AQP3 (Aquaglyceroporin-3) in Gallus gallus

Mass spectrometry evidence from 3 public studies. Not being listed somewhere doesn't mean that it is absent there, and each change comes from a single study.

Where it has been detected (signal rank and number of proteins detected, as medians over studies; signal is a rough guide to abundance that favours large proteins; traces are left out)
* bursa of Fabricius (Gallus gallus with Reticuloendotheliosis virus)	#3700 of 5600 (1 study)

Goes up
* day 6 vs day 1 of chondrogenic culture — chondrogenic micromass cultures from chicken embryonic limb bud chondroprogenitor cells — quantified only in Day 6 (n=3)

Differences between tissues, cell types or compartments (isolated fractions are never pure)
* migrasomes (collagen) vs cell body — Gallus gallus embryo cells — 1.7-fold higher (n=3)
* migrasomes (trypsin) vs cell body — Gallus gallus embryo cells — 1.9-fold higher (n=2)